Bacillus subtilis licT (Transcription antiterminator LicT) [P39805]

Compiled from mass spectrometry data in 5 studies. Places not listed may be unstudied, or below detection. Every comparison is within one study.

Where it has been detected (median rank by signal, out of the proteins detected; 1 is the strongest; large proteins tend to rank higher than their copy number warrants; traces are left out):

- cultured cells; #1100 of 1700 (3 studies, 500 to 1200)
- pellicle biofilm; #1700 of 2500 (1 study)

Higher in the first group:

- 20 h vs 8 h of biofilm growth [pellicle biofilm of Bacillus subtilis NCIB 3610]: 1.8x (n=3)
- 32 h vs 8 h of biofilm growth [pellicle biofilm of Bacillus subtilis NCIB 3610]: 1.9x (n=3)

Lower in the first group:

- subtilin-induced IsaA production (2 h) vs non-induced [crude membrane fraction of Bacillus subtilis 168 carrying pRAG3::isaA grown in LB medium]: quantified only in non-induced (n=3)